Title: Canis lupus Glucosidase II alpha subunit (GANAB) [F1Q4J0]

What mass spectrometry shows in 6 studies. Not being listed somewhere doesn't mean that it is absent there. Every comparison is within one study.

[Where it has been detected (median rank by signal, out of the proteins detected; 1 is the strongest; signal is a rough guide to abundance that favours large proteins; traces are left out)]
mammary tumor: no. 86 of 2000 (1 study)
endothelial colony-forming cells: no. 620 of 7200 (1 study)
SI-6 cells (Canis lupus familiaris with Influenza A virus): no. 540 of 1300 (1 study)
MDCK cells (Canis lupus familiaris with Influenza A virus): no. 560 of 1300 (1 study)
cerebrospinal fluid: no. 510 of 1000 (1 study)

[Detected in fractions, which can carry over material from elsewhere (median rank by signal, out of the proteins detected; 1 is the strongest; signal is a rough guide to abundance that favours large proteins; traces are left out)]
distal colon, mucus: no. 650 of 3600 (1 study)
duodenum, mucus: no. 720 of 3300 (1 study)
jejunum, mucus: no. 740 of 3500 (1 study)
ileum, mucus: no. 700 of 3100 (1 study)
proximal colon, mucus: no. 720 of 3200 (1 study)
cecum, mucus: no. 740 of 2700 (1 study)

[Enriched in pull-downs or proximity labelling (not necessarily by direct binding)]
claudin 12 pull-down vs GFP alone [anti-GFP pull-downs from MDCK-C7 cells expressing tagged human claudins or GFP]: 2.1× (n=4)
claudin 18.2 pull-down vs GFP alone [anti-GFP pull-downs from MDCK-C7 cells expressing tagged human claudins or GFP]: 2.4× (n=4)
claudin 9 pull-down vs GFP alone [anti-GFP pull-downs from MDCK-C7 cells expressing tagged human claudins or GFP]: 2.1× (n=4)

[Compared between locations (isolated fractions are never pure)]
SEC fraction 3 vs SEC fraction 4 [pooled cerebrospinal fluid from dogs]: 3.9× lower (n=3)
SEC fraction 3 vs SEC fraction 5 [pooled cerebrospinal fluid from dogs]: 4.4× lower (n=3)